**Rab11fip2 (Rab11 family-interacting protein 2), Rattus norvegicus**

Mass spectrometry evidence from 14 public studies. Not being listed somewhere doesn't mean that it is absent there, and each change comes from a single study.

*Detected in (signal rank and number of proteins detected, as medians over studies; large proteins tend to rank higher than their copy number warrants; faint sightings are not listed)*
* hippocampus: #2300 of 6800 (4 studies, 1900 to 2900)
* medial prefrontal cortex: #2400 of 4500 (1 study)
* nucleus accumbens: #3000 of 5900 (2 studies, 2400 to 3600)
* medial amygdala: #2600 of 4500 (1 study)
* frontal cortex: #3400 of 6700 (1 study)
* cerebellum molecular layer: #3500 of 5100 (1 study)
* INS-1E cells: #5500 of 10000 (1 study)
* neurointermediate lobe of pituitary: #4700 of 6800 (1 study)
* spinal cord: #4900 of 7100 (1 study)

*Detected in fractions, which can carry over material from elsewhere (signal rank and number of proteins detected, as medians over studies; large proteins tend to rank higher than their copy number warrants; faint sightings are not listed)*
* INS-1E cells, nucleus: #2300 of 9300 (1 study)

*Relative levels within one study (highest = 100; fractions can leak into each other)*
* fractions of INS-1E cells: nucleus 100, membranes 25, whole 18, cytoplasm 13

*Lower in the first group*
* cryoapplication spinal cord injury site vs intact (15 h), in spinal cord of adult Sprague-Dawley rats: 1.6-fold (n=2)

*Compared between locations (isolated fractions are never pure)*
* synaptic vesicle fraction vs synaptosome fraction, in Rattus norvegicus brain: 3.4-fold higher (n=3)
* cytoplasm vs total lysate, in Rattus norvegicus INS-1E cells: 1.9-fold lower (n=3)
* nucleus vs total lysate, in Rattus norvegicus INS-1E cells: 4.8-fold higher (n=3)

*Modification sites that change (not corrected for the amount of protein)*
* S390 phosphorylation (D3ZD48): aripiprazole vs untreated, in differentiated rat L6 myotubes: 1.9-fold higher (n=4)
* S390 phosphorylation (D3ZD48): hyperosmotic stress vs untreated, in differentiated rat L6 myotubes: 1.7-fold higher (n=3)